**Small molecules in serum of children with Plasmodium falciparum malaria, negative-ion reversed-phase LC-MS**

Children from a Burkina Faso cohort enrolled free of infection were sampled again during blood-stage Plasmodium falciparum malaria. Serum methanol extracts were profiled by untargeted reversed-phase UPLC-MS/MS in negative ion mode, suited to fatty acids, sulfate and glucuronide conjugates, bile acids and steroid sulfates.

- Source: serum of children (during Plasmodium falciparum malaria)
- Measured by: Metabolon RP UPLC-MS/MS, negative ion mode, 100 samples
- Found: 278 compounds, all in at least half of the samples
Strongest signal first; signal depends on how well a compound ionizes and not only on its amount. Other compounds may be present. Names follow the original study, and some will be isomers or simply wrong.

rank,name,detected in
1,Palmitic acid,100/100
2,Oleic acid or Vaccenic acid,100/100
3,Linoleic acid,100/100
4,Stearic acid,100/100
5,Palmitoleic acid,100/100
6,Arachidonic acid,100/100
7,Myristic acid,100/100
8,p-Cresol sulfate,100/100
9,Sulfate,100/100
10,DHA,100/100
11,Uric acid,100/100
12,FA 20:1,100/100
13,FA 18:3,100/100
14,4-Methyl-2-oxopentanoic acid,100/100
15,FA 17:0,100/100
16,FA 20:2,100/100
17,"1,5-Anhydroglucitol",100/100
18,FA 20:0,100/100
19,Phenol sulfate,100/100
20,FA 20:3,100/100
21,Indoxyl sulfate,100/100
22,Glycochenodeoxycholic acid,100/100
23,FA 22:5,100/100
24,3-Methyl-2-oxopentanoic acid,100/100
25,FA 22:4,97/100
26,Histidine,100/100
27,Hippuric acid,100/100
28,Pyroglutamic acid,100/100
29,FA 14:1,100/100
30,Uridine,100/100
31,2-Hydroxypalmitic acid,100/100
32,Malic acid,100/100
33,FA 17:1,100/100
34,3-Methyl-2-oxobutanoic acid,100/100
35,Phenylacetylglutamine,100/100
36,FA 10:0,100/100
37,Hypoxanthine,100/100
38,Oxalic acid,100/100
39,Aconitic acid,100/100
40,4-Vinylphenol sulfate,100/100
41,Glycerol,100/100
42,Glycocholic acid,100/100
43,FA 14:2,100/100
44,FA 8:0,100/100
45,FA 16:2,100/100
46,FA 10:1,100/100
47,EPA,100/100
48,CMPF,100/100
49,3-(4-Hydroxyphenyl)lactic acid,100/100
50,Pseudouridine,100/100
51,Nonadecanoic acid,100/100
52,4-Methylcatechol sulfate,100/100
53,13-HODE or 9-HODE,100/100
54,Octadecenedioic acid,100/100
55,FA 22:1,100/100
56,12-HETE,100/100
57,2-Hydroxystearic acid,100/100
58,Tridecenedioic acid,100/100
59,Indolelactic acid,100/100
60,FA 12:1,99/100
61,Taurochenodeoxycholic acid,100/100
62,Pregnenediol sulfate,100/100
63,Glycocholenic acid sulfate,100/100
64,Fibrinopeptide B (1-11),100/100
65,Glycolithocholic acid sulfate,100/100
66,Catechol sulfate,100/100
67,Hydroxy-CMPF,100/100
68,3-Hydroxyisovaleric acid,100/100
69,Isovaleric acid,100/100
70,Methyl 4-hydroxybenzoate sulfate,93/100
71,FA 11:1,100/100
72,2-Hydroxydecanoic acid,100/100
73,FA 12:2,100/100
74,FA 6:0,100/100
75,"5,6-Dihydrouridine",100/100
76,Pantothenic acid,100/100
77,Pregnenetriol disulfate,100/100
78,Hexadecanedioic acid,100/100
79,FA 22:2,100/100
80,"2,6-Dihydroxybenzoic acid",100/100
81,3-Hydroxyoleic acid,97/100
82,Octadecadienedioic acid,100/100
83,Taurocholic acid,98/100
84,N-Acetylthreonine,100/100
85,Indolepropionic acid,100/100
86,"2,3-Dihydroxy-5-methylthio-4-pentenoic acid",100/100
87,Octadecanedioic acid,100/100
88,Indoleacetic acid,100/100
89,Phenyllactic acid,100/100
90,Glycochenodeoxycholic acid 3-sulfate,100/100
91,Taurocholenate sulfate,100/100
92,Pregnenolone sulfate,96/100
93,Fibrinopeptide B (1-13),79/100
94,Pregnenetriol sulfate,100/100
95,N-Acetylaspartic acid,100/100
96,7alpha-Hydroxy-3-oxo-4-cholestenoic acid,100/100
97,Stearidonic acid,100/100
98,12-HHTrE,97/100
99,3-Phenylpropanoic acid,99/100
100,N-Formylmethionine,100/100
101,3-Hydroxydecanoic acid,100/100
102,"12,13-DiHOME",100/100
103,Cortisol,100/100
104,4-Ethylphenyl sulfate,100/100
105,Benzoic acid,100/100
106,3beta-Hydroxy-5-cholestenoic acid,100/100
107,"9,10-DiHOME",99/100
108,Taurolithocholic acid 3-sulfate,99/100
109,DHEA sulfate,98/100
110,3-Hydroxydodecanoic acid,100/100
111,"Fibrinopeptide A, des-ala(1)",85/100
112,3-Hydroxyoctanoic acid,100/100
113,Inosine,100/100
114,Valeric acid,100/100
115,"3beta,7alpha-Dihydroxy-5-cholestenoic acid",100/100
116,Glycodeoxycholic acid 3-sulfate,97/100
117,Glycoursodeoxycholic acid,99/100
118,Glu-Gly-Asn-Val,91/100
119,N-Acetyl-beta-alanine,100/100
120,FA 20:1;DC,99/100
121,6-Hydroxyindole sulfate,100/100
122,4-Hydroxyhippuric acid,100/100
123,2-Hydroxyisocaproic acid,100/100
124,N-Acetylmethionine,99/100
125,2-Naphthol sulfate,100/100
126,Hexanoylglutamine,99/100
127,"5alpha-Pregnane-3beta,20alpha-diol disulfate",99/100
128,2-Hydroxy-3-methylvaleric acid,100/100
129,Tetradecanedioic acid,100/100
130,FA 7:0,100/100
131,O-Sulfotyrosine,100/100
132,2-Hydroxyoctanoic acid,100/100
133,Cholic acid,95/100
134,Guaiacol sulfate,100/100
135,3-Hydroxyhexanoic acid,100/100
136,N-Acetyl-2-aminooctanoic acid,100/100
137,Fibrinopeptide B (1-12),100/100
138,6-Oxopiperidine-2-carboxylic acid,100/100
139,Fibrinopeptide A (2-15),78/100
140,14-HDoHE or 17-HDoHE,92/100
141,Azelaic acid,100/100
142,2-Hydroxynervonic acid,98/100
143,3-Hydroxy-2-ethylpropionic acid,100/100
144,3-Methylcatechol sulfate,100/100
145,Eicosanedioic acid,100/100
146,5-Methyluridine,100/100
147,4-Pyridoxic acid,100/100
148,4-Allylphenol sulfate,99/100
149,Glycochenodeoxycholic acid glucuronide,100/100
150,Kynurenic acid,100/100
151,Dodecanedioic acid,96/100
152,S-Methylcysteine,100/100
153,Dopamine 3-O-sulfate,100/100
154,Lithocholic acid sulfate,94/100
155,Sucrose,95/100
156,Methylnaphthyl sulfate,100/100
157,Thromboxane B2,94/100
158,4-Hydroxyphenylpyruvic acid,99/100
159,Oleoyl ethanolamide,99/100
160,Cinnamoylglycine,98/100
161,FA 16:1;DC,100/100
162,N-delta-Acetylornithine,100/100
163,2-Hydroxyfluorene sulfate,100/100
164,3-Hydroxypyridine sulfate,100/100
165,N6-Acetyllysine,100/100
166,FA 12:1;DC,100/100
167,Fibrinopeptide A (5-16),65/100
168,Taurochenodeoxycholic acid 3-sulfate,94/100
169,Androstenediol disulfate,97/100
170,1-Carboxyethylphenylalanine,100/100
171,p-Cresol glucuronide,88/100
172,N-Formylanthranilic acid,100/100
173,21-Hydroxypregnenolone disulfate,91/100
174,Cortisone,100/100
175,N-Acetyltaurine,100/100
176,Glycohyocholic acid,96/100
177,N-Acetylvaline,100/100
178,Glycomuricholic acid,96/100
179,1-Carboxyethylvaline,100/100
180,Phenylacetic acid,97/100
181,o-Cresol sulfate,100/100
182,Methyl glucopyranoside,100/100
183,4-Acetamidobutanoic acid,100/100
184,3-Hydroxydodecanedioic acid,81/100
185,Acisoga,100/100
186,Androsterone sulfate,98/100
187,Fibrinopeptide A (3-16),65/100
188,2-Methylcitric acid or Homocitric acid,100/100
189,Dihydrothymine,100/100
190,16alpha-Hydroxy-DHEA 3-sulfate,92/100
191,4-Hydroxyphenylacetic acid,89/100
192,N-Acetylcarnosine,100/100
193,"2,4-Dimethylphenol sulfate or 2,5-Dimethylphenol sulfate",100/100
194,Tetradecadienedioic acid,88/100
195,N-Acetylphenylalanine,100/100
196,N-Formylphenylalanine,100/100
197,N-Palmitoylglycine,90/100
198,gamma-CEHC,100/100
199,Thyroxine,100/100
200,Tauromuricholic acid,88/100
201,"5alpha-Pregnane-3beta,20alpha-diol monosulfate",95/100
202,Tetrahydrocortisol sulfate,89/100
203,C-Glycosyltryptophan,100/100
204,3-Methoxycatechol sulfate,88/100
205,N-Acetylleucine,100/100
206,Vanillylmandelic acid,100/100
207,gamma-Glutamylvaline,100/100
208,Isoleucylglycine,65/100
209,2-Hydroxybehenic acid,79/100
210,6-Bromotryptophan,98/100
211,Propionylglycine,94/100
212,5-Hydroxyhexanoic acid,97/100
213,Androstenediol monosulfate,89/100
214,"2,3-Dihydroxy-2-methylbutyric acid",69/100
215,Isobutyrylglycine,81/100
216,2-Hydroxyhexanoic acid,92/100
217,Vanillactic acid,100/100
218,Hexanoylglycine,88/100
219,Isoursodeoxycholic acid,92/100
220,Valylglycine,59/100
221,LPG 18:2,82/100
222,2'-Deoxyuridine,64/100
223,Glycolithocholic acid,70/100
224,Taurodeoxycholic acid 3-sulfate,78/100
225,N-Acetylaspartylglutamic acid,100/100
226,Fibrinopeptide A,52/100
227,4-Methylguaiacol sulfate,90/100
228,2-Aminoadipic acid,94/100
229,Hydroquinone sulfate,89/100
230,N-Oleoylserine,70/100
231,2'-O-Methyluridine,100/100
232,gamma-Glutamyltyrosine,100/100
233,N-Linoleoylserine,72/100
234,1-Carboxyethylleucine,94/100
235,N-Stearoylserine,86/100
236,N-Acetylisoleucine,100/100
237,Dihydrouracil,73/100
238,3-Hydroxyhippuric acid,76/100
239,4-Hydroxycoumarin,74/100
240,Tyramine O-sulfate,84/100
241,N6-Carbamoylthreonyladenosine,100/100
242,LPG 18:0,62/100
243,Dopamine 4-sulfate,85/100
244,Taurohyocholic acid,73/100
245,4-Vinylguaiacol sulfate,75/100
246,Pyrraline,73/100
247,2-Aminophenol sulfate,84/100
248,2-Ethylphenyl sulfate,84/100
249,Isovalerylglycine,58/100
250,Homovanillic acid,88/100
251,3-(3-Hydroxyphenyl)propionic acid,51/100
252,beta-Citrylglutamic acid,99/100
253,7-Hydroxyindole sulfate,83/100
254,Isoeugenol sulfate,59/100
255,Phenylacetylglutamic acid,68/100
256,Corticosterone,60/100
257,4-Acetylphenol sulfate,83/100
258,2-Furoylglycine,62/100
259,N-Stearoyltaurine,61/100
260,3-Methoxytyramine sulfate,85/100
261,Syringol sulfate,69/100
262,3beta-Hydroxy-5-cholenoic acid,78/100
263,Tauroursodeoxycholic acid,65/100
264,"N2,N5-Diacetylornithine",81/100
265,Indole-3-carboxylic acid,91/100
266,Perfluorooctanoic acid,75/100
267,5-Hydroxyindole sulfate,66/100
268,1-Hydroxy-2-naphthoic acid,68/100
269,1-Carboxyethyltyrosine,85/100
270,1-Carboxyethylisoleucine,75/100
271,5-Hydroxyindoleacetic acid,75/100
272,3-(3-Amino-3-carboxypropyl)uridine,93/100
273,Eugenol sulfate,55/100
274,Threonylphenylalanine,57/100
275,N4-Acetylcytidine,56/100
276,4-Hydroxyphenylacetylglutamine,50/100
277,S-Adenosylhomocysteine,54/100
278,Xanthosine,51/100

Free fatty acids lead, headed by palmitic, oleic or vaccenic, linoleic and stearic acids. Acetaminophen and its sulfate and glucuronide conjugates are detected, which most likely reflects paracetamol taken for fever rather than endogenous metabolism.